**TGGT1_263090 – 14-3-3 protein in Toxoplasma gondii**

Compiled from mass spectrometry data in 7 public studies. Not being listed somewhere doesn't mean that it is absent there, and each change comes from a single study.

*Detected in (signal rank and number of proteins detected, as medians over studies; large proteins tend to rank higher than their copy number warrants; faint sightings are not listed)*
cultured cells; rank 16 of 2600 (1 study)
tachyzoites; rank 22 of 4400 (3 studies, 10 to 24)

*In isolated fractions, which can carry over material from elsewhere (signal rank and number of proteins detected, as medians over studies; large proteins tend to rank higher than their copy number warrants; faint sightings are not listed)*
tachyzoites, secreted proteins; rank 12 of 610 (1 study)
tachyzoites, vesicle-depleted supernatant; rank 17 of 510 (1 study)
tachyzoites, ectosomes; rank 56 of 230 (1 study)
tachyzoites, cytoskeleton; rank 120 of 980 (1 study)

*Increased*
Toxoplasma gondii infection vs uninfected [cultured human cells]: quantified only in infected (n=6)